Title: Caecal metabolites in conventional mice immediately after 15-minute restraint stress versus unstressed mice (negative mode)

Adult male conventional C57BL/6J mice were restrained in a ventilated 50 mL tube for 15 minutes and culled straight away. Their caecal contents were compared with those of unstressed mice that were transported to the cull room in the same way. Acute restraint activates the stress hormone axis and can rapidly alter gut motility and secretion.

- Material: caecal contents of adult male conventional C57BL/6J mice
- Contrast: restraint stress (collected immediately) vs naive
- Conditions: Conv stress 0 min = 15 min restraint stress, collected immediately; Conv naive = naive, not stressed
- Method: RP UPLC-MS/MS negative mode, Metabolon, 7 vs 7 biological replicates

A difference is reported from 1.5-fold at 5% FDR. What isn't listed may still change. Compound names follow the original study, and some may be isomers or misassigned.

Of 290 compounds tested, 4 were higher and 14 lower in “Conv stress 0 min” than in “Conv naive”.

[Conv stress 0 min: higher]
FA 15:0: 3.3-fold; Indoleacetic acid: 2.6-fold; 3-Hydroxymargaroylglycine: 2.4-fold; LPA 18:2 (tentative): 2.3-fold.

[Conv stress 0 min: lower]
MG 18:1: 5.3-fold; Ethyl alpha-glucopyranoside: 5.2-fold; Taurocholic acid: 3.9-fold; Daidzein: 3.6-fold; Tyrosylglycine: 3.3-fold; Kynurenic acid: 2.9-fold; Genistein: 2.9-fold; MG 16:0: 2.8-fold; Digalactosylglycerol (tentative): 2.4-fold; Ferulic acid: 2.3-fold; Isoleucylglycine: 2.1-fold; Equol: 2-fold; FA 18:3: 2-fold; 3-Phenylpropanoic acid: 1.5-fold.

The dietary isoflavones daidzein and genistein and their bacterial product equol are lower after stress, as is the conjugated bile acid taurocholic acid. Pentadecanoic acid (FA 15:0) and indoleacetic acid, a bacterial tryptophan product, are higher. Groups were assigned by cage, so shared cage microbiota may contribute to some differences.